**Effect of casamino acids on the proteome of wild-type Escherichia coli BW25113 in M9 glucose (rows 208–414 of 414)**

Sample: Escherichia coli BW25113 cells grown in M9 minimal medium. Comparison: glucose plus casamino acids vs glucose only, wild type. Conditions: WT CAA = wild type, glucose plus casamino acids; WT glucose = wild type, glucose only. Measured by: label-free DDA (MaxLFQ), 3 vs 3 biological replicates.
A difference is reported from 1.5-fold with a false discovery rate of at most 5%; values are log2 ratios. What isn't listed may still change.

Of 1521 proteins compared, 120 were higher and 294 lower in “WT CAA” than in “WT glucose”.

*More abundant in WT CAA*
- Uncharacterized protein YfcL (yfcL): +0.7, 3/3 agree
- N5-carboxyaminoimidazole ribonucleotide mutase (purE): +0.7, 3/3 agree
- tRNA sulfurtransferase (thiI): +0.7, 3/3 agree
- Serine--tRNA ligase (serS): +0.7, 3/3 agree
- Amidophosphoribosyltransferase (purF): +0.7, 3/3 agree
- Isoaspartyl dipeptidase (iadA): +0.7, 3/3 agree
- MltA-interacting protein (mipA): +0.7, 3/3 agree
- Glutamate--tRNA ligase (gltX): +0.7, 3/3 agree
- Cytochrome bo(3) ubiquinol oxidase subunit 1 (cyoB): +0.7, 3/3 agree
- Long-chain fatty acid transport protein (fadL): +0.7, 3/3 agree
- Transposase InsH for insertion sequence element IS5U (insH21/insH11/insH10/…): +0.6, 3/3 agree
- Fructose-1,6-bisphosphatase class 1 (fbp): +0.6, 3/3 agree
- HTH-type transcriptional repressor CsqR (csqR): +0.6, 2/2 agree
- dTDP-glucose 4,6-dehydratase 2 (rffG): +0.6, 3/3 agree
- Xanthine-guanine phosphoribosyltransferase (gpt): +0.6, 3/3 agree
- Phosphoribosylformylglycinamidine synthase (purL): +0.6, 3/3 agree
- HTH-type transcriptional repressor NsrR (nsrR): +0.6, 2/2 agree
- Phosphoribosylformylglycinamidine cyclo-ligase (purM): +0.6, 3/3 agree
- tRNA-cytidine(32) 2-sulfurtransferase (ttcA): +0.6, 3/3 agree
- Prophage lipoprotein Bor homolog (borD): +0.6, 3/3 agree
- Thymidylate synthase (thyA): +0.6, 3/3 agree
- dTDP-glucose 4,6-dehydratase 1 (rfbB): +0.6, 3/3 agree
- ATP-dependent RNA helicase RhlE (rhlE): +0.6, 3/3 agree
- Inner membrane protein YlaC (ylaC): +0.6, 3/3 agree
- Multidrug export protein EmrA (emrA): +0.6, 3/3 agree
- Cytochrome bo(3) ubiquinol oxidase subunit 2 (cyoA): +0.6, 3/3 agree
- Cytosol non-specific dipeptidase (pepD): +0.6, 3/3 agree
- Formate-dependent phosphoribosylglycinamide formyltransferase (purT): +0.6, 3/3 agree
- Ribosomal protein L11 methyltransferase (prmA): +0.6, 3/3 agree
- 3-oxoacyl-[acyl-carrier-protein] synthase 2 (fabF): +0.6, 3/3 agree
- Uridine kinase (udk): +0.6, 3/3 agree
- Large ribosomal subunit protein bL34 (rpmH): +0.6, 3/3 agree
- Phosphoribosylglycinamide formyltransferase (purN): +0.6, 3/3 agree

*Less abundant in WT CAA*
- Protein YceI (yceI): -1.6, 3/3 agree
- Adenylyl-sulfate kinase (cysC): -1.6, 3/3 agree
- Probable L,D-transpeptidase YnhG (ynhG): -1.5, 3/3 agree
- 1-(5-phosphoribosyl)-5-[(5-phosphoribosylamino)methylideneamino] imidazole-4-carboxamide isomerase (hisA): -1.5, 3/3 agree
- Phosphoserine aminotransferase (serC): -1.5, 3/3 agree
- Ribonucleoside-diphosphate reductase 2 subunit alpha (nrdE): -1.5, 2/2 agree
- Superoxide dismutase [Cu-Zn] (sodC): -1.5, 3/3 agree
- Putative carboxymethylenebutenolidase (ysgA): -1.5, 3/3 agree
- Uncharacterized protein YahO (yahO): -1.5, 3/3 agree
- L-cystine transport system ATP-binding protein TcyN (tcyN): -1.5, 2/2 agree
- Hydroxamate siderophore receptor FhuE (fhuE): -1.4, 3/3 agree
- Cysteine desulfurase (sufS): -1.4, 3/3 agree
- Putrescine aminotransferase (patA): -1.4, 2/2 agree
- 4-aminobutyrate aminotransferase PuuE (puuE): -1.4, 2/2 agree
- Serine/threonine kinase YeaG (yeaG): -1.4, 3/3 agree
- L-cystine-binding protein TcyJ (tcyJ): -1.4, 3/3 agree
- Thiosulfate-binding protein (cysP): -1.4, 3/3 agree
- Protein/nucleic acid deglycase 1 (hchA): -1.4, 3/3 agree
- D-cysteine desulfhydrase (dcyD): -1.4, 3/3 agree
- D-serine/D-alanine/glycine transporter (cycA): -1.3, 2/2 agree
- Aromatic-amino-acid aminotransferase (tyrB): -1.3, 3/3 agree
- Glutamate/aspartate import solute-binding protein (gltI): -1.3, 3/3 agree
- Peroxiredoxin OsmC (osmC): -1.3, 3/3 agree
- Phosphoenolpyruvate carboxylase (ppc): -1.3, 3/3 agree
- Glutathionyl-hydroquinone reductase YqjG (yqjG): -1.3, 3/3 agree
- Methylglyoxal reductase DkgA (dkgA): -1.3, 3/3 agree
- Putative monooxygenase YdhR (ydhR): -1.3, 2/2 agree
- Aldehyde reductase YahK (yahK): -1.3, 3/3 agree
- L-cystine transport system permease protein TcyL (tcyL): -1.3, 3/3 agree
- Flavohemoprotein (hmp): -1.2, 3/3 agree
- Molybdenum cofactor biosynthesis protein B (moaB): -1.2, 3/3 agree
- Sulfite reductase [NADPH] hemoprotein beta-component (cysI): -1.2, 3/3 agree
- Universal stress protein E (uspE): -1.2, 3/3 agree
- Luciferase-like monooxygenase (yhbW): -1.2, 3/3 agree
- Glutathione-binding protein GsiB (gsiB): -1.2, 3/3 agree
- NADP/NAD-dependent aldehyde dehydrogenase PuuC (puuC): -1.2, 3/3 agree
- Iron-sulfur cluster assembly protein SufA (sufA): -1.2, 3/3 agree
- Stationary-phase-induced ribosome-associated protein (sra): -1.2, 3/3 agree
- Acyl-coenzyme A dehydrogenase (fadE): -1.2, 3/3 agree
- Sulfite reductase [NADPH] flavoprotein alpha-component (cysJ): -1.2, 3/3 agree
- Biotin sulfoxide reductase (bisC): -1.2, 3/3 agree
- FMN-dependent NADH:quinone oxidoreductase (azoR): -1.2, 3/3 agree
- Protein YdcF (ydcF): -1.1, 3/3 agree
- Periplasmic trehalase (treA): -1.1, 3/3 agree
- Glucose-1-phosphate adenylyltransferase (glgC): -1.1, 3/3 agree
- 3-phosphoshikimate 1-carboxyvinyltransferase (aroA): -1.1, 3/3 agree
- Shikimate kinase 2 (aroL): -1.1, 3/3 agree
- Glycine betaine-binding protein YehZ (yehZ): -1.1, 3/3 agree
- Ferrienterobactin receptor (fepA): -1.1, 3/3 agree
- Outer membrane porin C (ompC): -1.1, 3/3 agree
- S-adenosylmethionine synthase (metK): -1.1, 3/3 agree
- S-formylglutathione hydrolase YeiG (yeiG): -1.1, 2/2 agree
- 4-hydroxy-tetrahydrodipicolinate reductase (dapB): -1.1, 3/3 agree
- Sodium/proline symporter (putP): -1.1, 3/3 agree
- Fructose-bisphosphate aldolase class 1 (fbaB): -1.1, 3/3 agree
- 4-aminobutyrate aminotransferase GabT (gabT): -1.1, 3/3 agree
- Sulfate adenylyltransferase subunit 1 (cysN): -1.1, 3/3 agree
- Dipeptide transport ATP-binding protein DppD (dppD): -1.1, 3/3 agree
- Uncharacterized lipoprotein YdcL (ydcL): -1.1, 3/3 agree
- Peptide methionine sulfoxide reductase MsrA (msrA): -1.1, 3/3 agree
- 1-deoxyxylulose-5-phosphate synthase YajO (yajO): -1.1, 3/3 agree
- Glutathione S-transferase GstA (gstA): -1.1, 3/3 agree
- High-affinity zinc uptake system protein ZnuA (znuA): -1.1, 3/3 agree
- Osmotically-inducible putative lipoprotein OsmE (osmE): -1.1, 3/3 agree
- Potassium binding protein Kbp (kbp): -1.1, 3/3 agree
- Inner membrane protein YebE (yebE): -1.1, 2/2 agree
- Molybdopterin synthase catalytic subunit (moaE): -1.0, 3/3 agree
- Copper-exporting P-type ATPase (copA): -1.0, 3/3 agree
- Periplasmic protein CpxP (cpxP): -1.0, 2/2 agree
- D-tagatose-1,6-bisphosphate aldolase subunit GatZ (gatZ): -1.0, 3/3 agree
- Transaldolase A (talA): -1.0, 3/3 agree
- Phosphoadenosine 5'-phosphosulfate reductase (cysH): -1.0, 3/3 agree
- Aspartate aminotransferase (aspC): -1.0, 3/3 agree
- Sulfate adenylyltransferase subunit 2 (cysD): -1.0, 3/3 agree
- Pyridoxine 4-dehydrogenase (pdxI): -1.0, 3/3 agree
- Probable L,D-transpeptidase ErfK/SrfK (erfK): -1.0, 3/3 agree
- Dipeptide transport system permease protein DppB (dppB): -1.0, 3/3 agree
- Glycogen debranching enzyme (glgX): -1.0, 2/2 agree
- 1,4-dihydroxy-2-naphthoyl-CoA hydrolase (menI): -1.0, 3/3 agree
- Uncharacterized lipoprotein YgdI (ygdI): -1.0, 3/3 agree
- Uncharacterized oxidoreductase YghA (yghA): -1.0, 2/2 agree
- Maltose/maltodextrin-binding periplasmic protein (malE): -1.0, 3/3 agree
- Protein ElaB (elaB): -1.0, 2/2 agree
- Trehalose-6-phosphate synthase (otsA): -1.0, 3/3 agree
- Probable ATP-dependent transporter SufC (sufC): -1.0, 3/3 agree
- O-acetyl-ADP-ribose deacetylase (ymdB): -1.0, 3/3 agree
- Quinone-dependent D-lactate dehydrogenase (dld): -1.0, 3/3 agree
- Succinate-semialdehyde dehydrogenase [NADP(+)] GabD (gabD): -1.0, 3/3 agree
- Transketolase 2 (tktB): -1.0, 3/3 agree
- Glycogen phosphorylase (glgP): -1.0, 3/3 agree
- PTS system mannose-specific EIIAB component (manX): -0.9, 3/3 agree
- Adenosine deaminase (add): -0.9, 3/3 agree
- PTS system mannose-specific EIID component (manZ): -0.9, 3/3 agree
- Quinone oxidoreductase 1 (qorA): -0.9, 3/3 agree
- Bifunctional NAD(P)H-hydrate repair enzyme Nnr (nnr): -0.9, 3/3 agree
- Probable phosphoribulokinase (prkB): -0.9, 3/3 agree
- Malate dehydrogenase (mdh): -0.9, 3/3 agree
- Osmotically-inducible lipoprotein B (osmB): -0.9, 2/2 agree
- Omega-amidase YafV (yafV): -0.9, 2/2 agree
- Uncharacterized protein YaiA (yaiA): -0.9, 2/2 agree
- Enterobactin synthase component F (entF): -0.9, 3/3 agree
- Mannosyl-3-phosphoglycerate phosphatase (yedP): -0.9, 2/2 agree
- Glycogen synthase (glgA): -0.9, 3/3 agree
- Met repressor (metJ): -0.9, 3/3 agree
- Glutaredoxin 2 (grxB): -0.9, 3/3 agree
- AMP nucleosidase (amn): -0.9, 3/3 agree
- Sulfate/thiosulfate import ATP-binding protein CysA (cysA): -0.9, 3/3 agree
- 1,4-alpha-glucan branching enzyme GlgB (glgB): -0.9, 3/3 agree
- Glutathione S-transferase GstB (gstB): -0.8, 3/3 agree
- Uncharacterized protein YccJ (yccJ): -0.8, 3/3 agree
- Phenylalanine--tRNA ligase beta subunit (pheT): -0.8, 3/3 agree
- Thioredoxin/glutathione peroxidase BtuE (btuE): -0.8, 3/3 agree
- Iron-sulfur cluster assembly protein SufB (sufB): -0.8, 3/3 agree
- 3-dehydroquinate dehydratase (aroD): -0.8, 3/3 agree
- NAD(P)H dehydrogenase (quinone) (wrbA): -0.8, 3/3 agree
- Iron-sulfur cluster assembly protein SufD (sufD): -0.8, 3/3 agree
- Uncharacterized protein YeaO (yeaO): -0.8, 3/3 agree
- Cysteine synthase A (cysK): -0.8, 3/3 agree
- Ribose import binding protein RbsB (rbsB): -0.8, 3/3 agree
- Putative sulfur carrier protein YedF (yedF): -0.8, 3/3 agree
- Phenylalanine--tRNA ligase alpha subunit (pheS): -0.8, 3/3 agree
- Epimerase family protein YfcH (yfcH): -0.8, 3/3 agree
- AsmA family protein YhjG (yhjG): -0.8, 3/3 agree
- Uncharacterized oxidoreductase YciK (yciK): -0.8, 3/3 agree
- Uncharacterized protein YjgR (yjgR): -0.8, 3/3 agree
- Mannonate dehydratase (uxuA): -0.8, 3/3 agree
- Fumarate hydratase class II (fumC): -0.8, 2/2 agree
- Glucose-1-phosphatase (agp): -0.7, 3/3 agree
- Sulfate transport system permease protein CysT (cysU): -0.7, 2/2 agree
- G/U mismatch-specific DNA glycosylase (mug): -0.7, 3/3 agree
- Enterobactin synthase component B (entB): -0.7, 3/3 agree
- PTS system mannitol-specific EIICBA component (mtlA): -0.7, 3/3 agree
- Uncharacterized protein YjbR (yjbR): -0.7, 3/3 agree
- Universal stress protein A (uspA): -0.7, 3/3 agree
- Arginine repressor (argR): -0.7, 3/3 agree
- UPF0325 protein YaeH (yaeH): -0.7, 3/3 agree
- sn-glycerol-3-phosphate-binding periplasmic protein UgpB (ugpB): -0.7, 3/3 agree
- Chorismate synthase (aroC): -0.7, 3/3 agree
- D-alanyl-D-alanine carboxypeptidase DacC (dacC): -0.7, 3/3 agree
- Pyruvate dehydrogenase [ubiquinone] (poxB): -0.7, 3/3 agree
- Cyclic pyranopterin monophosphate synthase (moaC): -0.7, 3/3 agree
- Glucokinase (glk): -0.7, 3/3 agree
- Constitutive ornithine decarboxylase (speC): -0.7, 3/3 agree
- 3'(2'),5'-bisphosphate nucleotidase CysQ (cysQ): -0.7, 3/3 agree
- 7-methyl-GTP pyrophosphatase (yceF): -0.7, 3/3 agree
- Flavodoxin/ferredoxin--NADP reductase (fpr): -0.7, 3/3 agree
- Cardiolipin synthase A (clsA): -0.7, 3/3 agree
- Cysteine synthase B (cysM): -0.6, 3/3 agree
- Protein YebF (yebF): -0.6, 3/3 agree
- N-methyl-L-tryptophan oxidase (solA): -0.6, 3/3 agree
- Soluble lytic murein transglycosylase (slt): -0.6, 3/3 agree
- Protein nucleotidyltransferase SelO (selO): -0.6, 3/3 agree
- Anti-sigma-E factor RseA (rseA): -0.6, 3/3 agree
- UPF0053 protein YegH (yegH): -0.6, 3/3 agree
- Uncharacterized lipoprotein YbjP (ybjP): -0.6, 3/3 agree
- UPF0253 protein YaeP (yaeP): -0.6, 2/2 agree
- Glutathione hydrolase proenzyme (ggt): -0.6, 3/3 agree
- 2,3,4,5-tetrahydropyridine-2,6-dicarboxylate N-succinyltransferase (dapD): -0.6, 3/3 agree
- Peptidase T (pepT): -0.6, 3/3 agree
- GTP cyclohydrolase 1 type 2 homolog (ybgI): -0.6, 3/3 agree
- HTH-type transcriptional regulator ArgP (argP): -0.6, 3/3 agree
- Anti-adapter protein IraP (iraP): -0.6, 3/3 agree
- HTH-type transcriptional regulator YjdC (yjdC): -0.6, 3/3 agree
- Chaperone protein ClpB (clpB): -0.6, 3/3 agree
- Uncharacterized oxidoreductase YgjR (ygjR): -0.6, 2/2 agree
- Probable acyltransferase FabY (fabY): -0.6, 3/3 agree
- AsmA family protein YicH (yicH): -0.6, 3/3 agree
- Protein tas (tas): -0.6, 3/3 agree
- Uncharacterized protein YdiH (ydiH): -0.6, 2/2 agree
- Transcriptional regulatory protein PhoP (phoP): -0.6, 3/3 agree
- UPF0502 protein YceH (yceH): -0.6, 3/3 agree
- dCTP deaminase (dcd): -0.6, 3/3 agree
- Ribosome hibernation promoting factor (hpf): -0.6, 3/3 agree
- Protease 7 (ompT): -0.6, 3/3 agree